# Pyruvate dehydrogenase E1 component subunit beta (pdhb), Xenopus tropicalis [A0A6I8QLQ8]

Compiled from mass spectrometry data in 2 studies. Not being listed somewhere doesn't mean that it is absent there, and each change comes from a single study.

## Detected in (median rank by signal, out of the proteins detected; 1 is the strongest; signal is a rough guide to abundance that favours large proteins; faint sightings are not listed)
- embryo — #250 of 1900 (1 study)
- toe tip — #430 of 2300 (1 study)
- back skin — #580 of 2100 (1 study)
- toe tip with claw — #700 of 2100 (1 study)